== Maturin (MTURN) in Gallus gallus [A0A1D5PFS5] ==

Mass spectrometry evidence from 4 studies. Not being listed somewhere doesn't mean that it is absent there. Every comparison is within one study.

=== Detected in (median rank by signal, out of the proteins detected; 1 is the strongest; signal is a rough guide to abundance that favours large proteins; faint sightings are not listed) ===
- brain [rank 1200 of 6300 (1 study)]
- liver [rank 2200 of 5300 (1 study)]
- midbrain [rank 2500 of 5800 (1 study)]

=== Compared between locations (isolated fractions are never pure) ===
- migrasomes (collagen) vs cell body — Gallus gallus embryo cells — 1.5-fold higher (n=3)